# odhL (Dihydrolipoyl dehydrogenase) in Bordetella pertussis

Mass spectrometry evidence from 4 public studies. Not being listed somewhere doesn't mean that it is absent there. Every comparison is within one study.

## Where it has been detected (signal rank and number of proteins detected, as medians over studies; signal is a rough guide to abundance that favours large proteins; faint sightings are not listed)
cultured cells: no. 75 of 1500 (4 studies, 39 to 95)

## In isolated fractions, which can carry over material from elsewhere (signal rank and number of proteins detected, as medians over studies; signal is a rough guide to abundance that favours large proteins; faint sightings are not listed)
cultured cells, culture medium: no. 140 of 710 (1 study)

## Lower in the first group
Bordetella pertussis Tohama I cultured in Steiner-Scholte medium; hfq deletion vs wild type, both in iron-replete medium: 1.5x (n=4)
Bordetella pertussis Tohama I cultured in Steiner-Scholte medium; hfq deletion vs wild type, both in iron-depleted medium: 1.5x (n=4)